Mycolicibacterium smegmatis MSMEG_3302, Short-chain dehydrogenase/reductase SDR

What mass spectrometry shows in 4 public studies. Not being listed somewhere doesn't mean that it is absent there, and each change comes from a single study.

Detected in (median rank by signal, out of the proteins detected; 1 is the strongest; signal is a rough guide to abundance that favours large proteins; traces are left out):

- cultured cells  rank 1600 of 3600 (4 studies, 390 to 2000)

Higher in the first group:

- Mycolicibacterium smegmatis mc2155 wild-type cultures; zinc-limited vs zinc-replete medium: 21-fold (n=3)
- Mycolicibacterium smegmatis mc2155 altRP deletion mutant complemented with altRP in trans cultures vs Mycolicibacterium smegmatis mc2155 altRP operon deletion mutant cultures; altRP complement vs ΔaltRP mutant, both zinc-limited: 5.6-fold (n=3)
- Mycolicibacterium smegmatis wild-type cells grown to mid-log phase in 7H9 medium; riboflavin supplementation vs none: 2.3-fold (n=3)

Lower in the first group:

- Mycolicibacterium smegmatis MC2 155 cultures grown in 7H9 medium; heat shock 45 °C for 3 h vs 37 °C, wild type: 21-fold (n=3)